# LOC542364 (Alcohol dehydrogenase 2), Zea mays

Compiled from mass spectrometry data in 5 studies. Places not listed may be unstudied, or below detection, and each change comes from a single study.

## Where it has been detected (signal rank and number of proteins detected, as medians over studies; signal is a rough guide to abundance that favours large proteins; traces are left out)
- callus; no. 370 of 1400 (1 study)
- leaf; no. 470 of 1500 (3 studies, 350 to 900)
- root; no. 530 of 1600 (2 studies, 400 to 660)
- embryo; no. 650 of 1400 (1 study)

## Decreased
- leaves of popcorn maize seedlings of the osmotic-tolerant inbred line 1824-2 | PEG osmotic stress vs control in tolerant line | quantified only in Tolerant control (n=3)